Caenorhabditis elegans eif-2alpha – Eukaryotic translation initiation factor 2 subunit 1

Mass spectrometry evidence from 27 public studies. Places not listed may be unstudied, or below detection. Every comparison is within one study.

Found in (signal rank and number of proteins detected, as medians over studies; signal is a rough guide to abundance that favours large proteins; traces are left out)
whole animal: no. 320 of 4300 (5 studies, 230 to 400)
embryo: no. 300 of 1900 (1 study)
whole organism: no. 480 of 4500 (5 studies, 440 to 940)
young adult: no. 400 of 3000 (4 studies, 280 to 590)
gonad: no. 370 of 2500 (1 study)
whole body: no. 580 of 4700 (5 studies, 360 to 720)
adult worm: no. 630 of 2100 (1 study)
L4 larva: no. 570 of 1700 (1 study)
intestine: no. 680 of 2100 (1 study)
whole worm: no. 570 of 1400 (1 study)
germline: no. 450 of 720 (1 study)

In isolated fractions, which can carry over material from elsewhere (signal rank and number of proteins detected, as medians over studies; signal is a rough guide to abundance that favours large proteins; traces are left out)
whole animal, insoluble fraction: no. 390 of 3900 (1 study)
whole animal, polysomes: no. 420 of 2900 (1 study)
whole-animal lysate, insoluble fraction: no. 400 of 2700 (1 study)
whole-animal lysate, soluble fraction: no. 870 of 4000 (1 study)

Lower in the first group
daf-2(e1370) vs wild type, both at day 15 of adulthood [whole adult C. elegans worms]: 2-fold (n=4)

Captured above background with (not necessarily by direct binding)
UV-crosslinked vs non-crosslinked oligo(dT) capture, vhl-1(ok161) mutant [oligo(dT) pull-downs from young adult vhl-1(ok161) mutant Caenorhabditis elegans worms]: 6-fold (n=2)

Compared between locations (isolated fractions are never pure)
gonad vs intestine, single-worm tissue [Caenorhabditis elegans]: 1.9-fold higher (n=6)
gonad vs intestine, tissue pooled from five worms [Caenorhabditis elegans]: 1.7-fold higher (n=4)
gonad vs intestine [Caenorhabditis elegans]: 3.4-fold higher (n=3)